## ASPH, Aspartate beta-hydroxylase, Felis catus [A0A2I2U3C8]

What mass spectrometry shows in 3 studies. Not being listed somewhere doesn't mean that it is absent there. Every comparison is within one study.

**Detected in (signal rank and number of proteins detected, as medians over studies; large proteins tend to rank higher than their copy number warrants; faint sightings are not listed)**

- adipose tissue: rank 76 of 350 (1 study)
- renal cortex: rank 430 of 2600 (1 study)
- renal medulla: rank 550 of 2400 (1 study)
- oocytes: rank 840 of 3200 (1 study)
- skeletal muscle: rank 710 of 2100 (1 study)
- connective tissue: rank 780 of 1800 (1 study)